# Homo sapiens DENND5B – DENN domain-containing protein 5B

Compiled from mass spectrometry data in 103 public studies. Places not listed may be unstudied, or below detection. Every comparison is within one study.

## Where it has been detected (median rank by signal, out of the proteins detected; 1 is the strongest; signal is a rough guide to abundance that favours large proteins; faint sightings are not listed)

* prostate cancer cells [no. 790 of 2000 (1 study)]
* Caco-2 cells [no. 2400 of 5200 (1 study)]
* SKOV3-IP1 cells [no. 2800 of 6300 (1 study)]
* hippocampus [no. 2600 of 5300 (1 study)]
* H1299 cells [no. 3200 of 7500 (2 studies, 1300 to 5000)]
* CA1 region of hippocampus [no. 2700 of 5300 (1 study)]
* MIA PaCa-2 cells [no. 3100 of 6100 (3 studies, 1500 to 3900)]
* prefrontal cortex [no. 3800 of 8500 (1 study)]
* CHME3 cells [no. 2500 of 3800 (1 study)]
* iPSC-derived astrocytes [no. 3200 of 5200 (1 study)]
* VL-17A cells [no. 3400 of 6100 (1 study)]
* A549 cells (Homo sapiens with Influenza A virus) [no. 4200 of 8800 (2 studies, 3500 to 4800)]
* iPSC-derived cardiomyocytes [no. 3600 of 6500 (1 study)]
* HFFF-TERT fibroblasts (Homo sapiens with Human betaherpesvirus 5) [no. 4000 of 7800 (1 study)]
* Caco-2 cells (Homo sapiens with Severe acute respiratory syndrome coronavirus 2) [no. 3300 of 5200 (1 study)]
* NCI-H2030 cells [no. 3700 of 6200 (1 study)]
* heart left ventricle [no. 3600 of 5300 (2 studies, 1600 to 5600)]
* endothelial colony forming cells [no. 4500 of 8300 (1 study)]
* D283 Med cells [no. 4900 of 9600 (1 study)]
* medulloblastoma [no. 4600 of 8200 (1 study)]
* MAST109 cells [no. 4700 of 8700 (1 study)]
* medulloblastoma tumor [no. 4600 of 8300 (1 study)]
* A549 cells [no. 4500 of 7800 (6 studies, 4100 to 6000)]
* induced neurons [no. 4600 of 8100 (2 studies, 3300 to 6000)]
* A549-hACE2 cells [no. 4200 of 6700 (1 study)]
* K029A cells [no. 4300 of 6600 (1 study)]
* KCNR cells [no. 4900 of 8700 (1 study)]
* HCCLM3 cells [no. 4000 of 5800 (1 study)]
* iPSC-derived astrocytes (Homo sapiens with JC polyomavirus) [no. 4600 of 7600 (1 study)]
* testis [no. 4000 of 5700 (1 study)]
* A549-hACE2 cells (Homo sapiens with Severe acute respiratory syndrome coronavirus 2) [no. 4400 of 6700 (1 study)]
* SH-SY5Y cells [no. 5100 of 9000 (4 studies, 2600 to 5500)]
* placenta barrier model [no. 4600 of 7200 (1 study)]
* ovarian clear cell carcinoma cells [no. 4200 of 6100 (1 study)]
* NCI-H1568 cells [no. 4600 of 7200 (1 study)]
* SEM cells [no. 5000 of 8100 (1 study)]
* Mast97 cells [no. 5100 of 8700 (1 study)]
* U2OS cells [no. 5200 of 8700 (1 study)]
* iPSC-derived neural cells [no. 5100 of 8300 (1 study)]
* white matter [no. 4700 of 6900 (1 study)]
* SaOS-2 cells [no. 4700 of 7000 (1 study)]
* cardiac organoids [no. 4600 of 6600 (1 study)]
* MM.1S cells [no. 5200 of 8300 (1 study)]
* GAMG cells [no. 4900 of 7400 (1 study)]
* HT-29 cells [no. 4900 of 7100 (2 studies, 4500 to 5200)]
* LM2 cells [no. 4900 of 7100 (1 study)]
* OV81.2 cells [no. 5000 of 7200 (1 study)]
* HCT116 cells [no. 5200 of 7800 (1 study)]
* NCI-H929 cells [no. 5700 of 8500 (1 study)]
* PANC-1 cells [no. 5500 of 7800 (1 study)]
* induced pluripotent stem cells [no. 6500 of 9600 (1 study)]
* embryoid bodies [no. 6500 of 9500 (1 study)]
* HEK293 cells [no. 6600 of 9800 (2 studies, 5800 to 7500)]
* Huh7 cells [no. 7100 of 10000 (2 studies, 6800 to 7400)]

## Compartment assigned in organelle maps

* nucleus (UniProt gives membrane) [U2OS cells, Flp-In 293 cells]
* cytosol (UniProt gives membrane) [NCI-H1975 cells, NCI-H2009 cells]

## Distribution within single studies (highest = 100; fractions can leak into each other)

* pleura cancer cell lines 100, thyroid cancer cells 76, endometrium cancer cell lines 58, kidney cancer cell lines 54, down to stomach cancer cell lines 26
* BT-549 cells 100, HCC1187 cells 65, HCC1937 cells 63, MCF7 cells 57, down to LCC2 cells 39
* CAL-51 cells 100, MDA-MB-157 cells 87, HCC1419 cells 82, HCC38 cells 81, down to T47D cells 51
* COG-LL-402h cells 100, MN-60 cells 97, KARPAS-45 cells 94, 697 cells 66, down to ALL-PO cells 24
* MIA PaCa-2 cells 100, PANC-1 cells 30, AsPC-1 cells 4, SW1990 cells 1
* fractions of neural stem cells: nucleus 100, whole 50, cytosol 46

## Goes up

* 10-week cortical organoids differentiated from human induced pluripotent stem cells vs human induced pluripotent stem cells (UCLiOO017-A-1 line) | cortical organoids (IDMA medium) vs undifferentiated iPSCs | quantified only in IDMA organoid (n=3)
* embryoid bodies differentiated from human hi12 iPSCs vs human hi12 induced pluripotent stem cells | embryoid bodies vs iPSCs | 1.6x (n=3)
* embryoid bodies differentiated from human H9 embryonic stem cells vs human H9 embryonic stem cells | embryoid body differentiation vs undifferentiated stem cells | 1.3x (n=3)
* human HCC827 lung adenocarcinoma cells | gefitinib-resistant HCC827/GR vs parental HCC827 | 2.1x (n=3)
* human HEK293 cells | ATP5F1B knockout vs wild type | quantified only in ATP5F1B KO (n=3)
* human HEK293T cells | MLN4924 (2 µM, 24 h) vs DMSO | 1.9x (n=3)
* human IMR90 lung fibroblasts | replicative senescence vs proliferative | 1.6x (n=4)
* induced hepatocytes differentiated from human iPSCs in culture vs human induced pluripotent stem cells | induced hepatocytes vs iPSCs, both control | quantified only in iHep control (n=5)
* H9 human embryonic stem cells differentiating into induced neurons by NGN2 induction | day 2 vs day 0 of neuronal differentiation | 1.6x (n=2)
* H9 human embryonic stem cells differentiating into induced neurons by NGN2 induction | day 4 vs day 0 of neuronal differentiation | 2.4x (n=2)
* H9 human embryonic stem cells differentiating into induced neurons by NGN2 induction | day 6 vs day 0 of neuronal differentiation | 3.5x (n=2)
* H9 human embryonic stem cells differentiating into induced neurons by NGN2 induction | day 8 vs day 0 of neuronal differentiation | 2.4x (n=2); this study has 2 more such comparisons
* human iPSC-derived cardiomyocytes | day 60 vs day 5 of maturation, wild type | 37x (n=3)
* human iPSC-derived cardiomyocytes | day 60 vs day 5 of maturation, cTnC D65A mutant | 22x (n=3)
* human induced pluripotent stem cells differentiated into keratinocytes in culture | day 17 of differentiation vs day 0 | 1.6x (n=5)
* human jejunal enteroids derived from adult stem cells | apical-out suspension culture vs Matrigel culture, both in differentiation medium for 6 days | quantified only in Apical-out enteroids (n=4)
* immortalized human KM155C25 skeletal muscle satellite cells | differentiation day 3 (72 h) vs proliferating myoblasts (day -1) | 1.3x (n=3)
* immortalized human KM155C25 skeletal muscle satellite cells | differentiation day 4 (96 h) vs proliferating myoblasts (day -1) | 1.5x (n=3)
* human MDA-MB-231 breast cancer cells | palbociclib (7 days) vs DMSO, in serum-containing medium | 1.4x (n=2)
* human MDA-MB-231 breast cancer cells | palbociclib (7 days) vs DMSO, serum-free medium for the last 24 h | 1.4x (n=3)
* human NB1 neuroblastoma cells | ALKAL2 with lorlatinib vs ALKAL2 alone, 24 h | 1.4x (n=2)
* human OCI-Ly18 diffuse large B cell lymphoma cells | DOT1L inhibitor plus EZH2 inhibitor vs DMSO | 1.6x (n=4)
* single human PC3 prostate cancer cells | cisplatin-induced drug-resistant cells vs parental | 1.7x (n=72)
* human ReNcell neural stem cells differentiated into neurons | day 3 vs day 0 of neuronal induction, 2D culture | 1.7x (n=2)
* human ReNcell neural stem cells differentiated into neurons | day 8 vs day 0 of neuronal induction, 2D culture | 1.8x (n=2)
* human ReNcell neural stem cells differentiated into neurons | day 18 vs day 0 of neuronal induction, 2D culture | 1.6x (n=2)
* human ReNcell neural stem cells differentiated into neurons | day 3 vs day 0 of neuronal induction, 3D culture | 1.4x (n=2); this study has 2 more such comparisons
* human SEM B-cell acute lymphoblastic leukemia cells carrying an auxin-inducible degron on CTCF | CTCF degradation by IAA (48 h) vs untreated | 1.4x (n=3)

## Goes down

* human A375 melanoma cells | riboflavin-deficient vs 1 µM riboflavin medium, 144 h | 2.7x (n=5)
* primary B cells isolated from human peripheral blood and cultured | EBV infection (2 days) vs uninfected | 1.7x (n=3)
* primary B cells isolated from human peripheral blood and cultured | EBV infection (4 days) vs uninfected | 1.7x (n=3)
* cultured human cells | covalent PIN1 inhibitor CL41 vs DMSO | 1.6x (n=2)
* cultured human cells | covalent PIN1 inhibitor CL71 vs DMSO | 1.5x (n=2)
* human HCT116 colorectal cancer cells | BRG1 knockout after 8 months vs early time point | 1.5x (n=2)
* human HCT-116 colon cancer cells | CB039 (24 h) vs DMSO | 2x (n=4)
* human HCT116 cells with auxin-inducible degron-tagged UPF1 | auxin-induced UPF1 depletion (24 h) vs DMSO | 1.5x (n=4)
* human HEK293 wild-type cells | hypoxia (1% O2, 1 week) vs normoxia (21% O2) | quantified only in Normoxia (n=3)
* human HT29 colorectal cancer cells | PHD2 and GSTP1 double knockout vs control | 2x (n=3)
* human K029A melanoma cells | chronic BRAF-inhibitor resistant vs parental, both DMSO-treated | 1.5x (n=3)
* human LNCaP cells | compound T (48 h) vs DMSO | 1.6x (n=3)
* human MDA-MB-231 breast cancer cells | WEHI-092 (6 h) vs DMSO | 1.6x (n=5)
* human MIA PaCa-2 pancreatic cancer cells | JPH203 vs untreated | 1.3x (n=3)
* human NCI-H660 cells | compound T (48 h) vs DMSO | 1.7x (n=3)
* human OMM2.5 uveal melanoma cells expressing Cas9 with a doxycycline-inducible CDS2 sgRNA | doxycycline-induced CDS2 knockout vs DMSO vehicle | 1.3x (n=3)
* human PaTu-8988T pancreatic cancer cells | 5 uM brequinar (24 h) vs DMSO | 1.5x (n=3)
* in vitro differentiated human SGBS adipocytes | 10 µM TBBPA vs DMSO (8 days) | 2x (n=4)

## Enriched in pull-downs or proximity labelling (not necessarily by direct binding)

* APEX2 proximity-labelling streptavidin pull-downs from human HEK293 Flp-In T-REx cells | APEX2-ULK1 vs APEX2 alone, both with non-targeting siRNA | quantified only in APEX2-ULK1, control siRNA (n=3)

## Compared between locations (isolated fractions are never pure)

* laser-microdissected formalin-fixed paraffin-embedded lung sections from people with idiopathic pulmonary fibrosis | blood vessels vs alveoli | 5.8x higher (n=3)
* human neural stem cells | nucleus vs whole cell input | 1.9x higher (n=4)
* human neural stem cells | nucleus vs cytosol | 2.1x higher (n=4)

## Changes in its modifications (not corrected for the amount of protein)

* S1076 phosphorylation (Q6ZUT9): human HCT116 cells | Salmonella infection (30 min) vs uninfected | 1.9x higher (n=3)
* S1076 phosphorylation (Q6ZUT9): human hepatocellular carcinoma cells, phosphopeptide-enriched | glucagon vs vehicle | 3.6x higher (n=4)
* S1076 phosphorylation (Q6ZUT9): human PANC-1 pancreatic carcinoma cells | vvDD-IL2 vaccinia virus infection vs mock | 1.9x lower (n=4)
* S1076 phosphorylation (Q6ZUT9): human retinal pigment epithelial cells | USP7 inhibitor (2 h) vs untreated | 1.7x higher (n=3)
* S1076 phosphorylation (Q6ZUT9): human retinal pigment epithelial cells | USP7 inhibitor (4 h) vs untreated | 2.7x higher (n=2)
* S1076 phosphorylation (Q6ZUT9): human retinal pigment epithelial cells | okadaic acid vs untreated | 1.5x higher (n=3)
* S1076 phosphorylation (Q6ZUT9): differentiated human SGBS adipocytes at day 12 | 2 µM rosiglitazone vs solvent control | quantified only in rosiglitazone (n=4)
* S1076 phosphorylation (Q6ZUT9): human pluripotent stem cells differentiating into cerebral organoids | 4 days vs 0 min of differentiation | 3.9x higher (n=4)
* S1076 phosphorylation (Q6ZUT9): human pluripotent stem cells differentiating into cerebral organoids | 8 days vs 0 min of differentiation | 6.6x higher (n=4)
* S1079 phosphorylation (Q6ZUT9): human pancreatic ductal adenocarcinoma cells | copanlisib (24 h) vs vehicle control (24 h) | 2.2x higher (n=3)
* S1079 phosphorylation (Q6ZUT9): human pancreatic ductal adenocarcinoma cells | copanlisib plus subasumstat (24 h) vs vehicle control (24 h) | 2.7x higher (n=3)
* S1079 phosphorylation (Q6ZUT9): human retinal pigment epithelial cells | USP7 inhibitor (2 h) vs untreated | 4.3x higher (n=3)
* S1079 phosphorylation (Q6ZUT9): human retinal pigment epithelial cells | USP7 inhibitor (4 h) vs untreated | 8.5x higher (n=2)
* S1079 phosphorylation (Q6ZUT9): human retinal pigment epithelial cells | okadaic acid vs untreated | 3.4x higher (n=3)
* S178 phosphorylation (Q6ZUT9): human cardiac myocytes (HCM) in culture | 10% serum (10 min) vs untreated | 2x higher (n=4)
* S178 phosphorylation (Q6ZUT9): human retinal pigment epithelial cells | okadaic acid vs untreated | 1.4x higher (n=3)
* S833 phosphorylation (Q6ZUT9): human BL-2 Burkitt lymphoma cells | 30 min anti-IgM stimulation vs unstimulated, both with DMSO solvent | 1.6x higher (n=2)
* S833 phosphorylation (Q6ZUT9): human MIA PaCa-2 cells | 10% serum (10 min) vs untreated | 3x higher (n=4)
* T1078 phosphorylation (Q6ZUT9): human retinal pigment epithelial cells | USP7 inhibitor (2 h) vs untreated | 5.2x higher (n=3)
* T1078 phosphorylation (Q6ZUT9): human retinal pigment epithelial cells | USP7 inhibitor (4 h) vs untreated | 11x higher (n=2)
* T1078 phosphorylation (Q6ZUT9): human retinal pigment epithelial cells | okadaic acid vs untreated | 5.1x higher (n=3)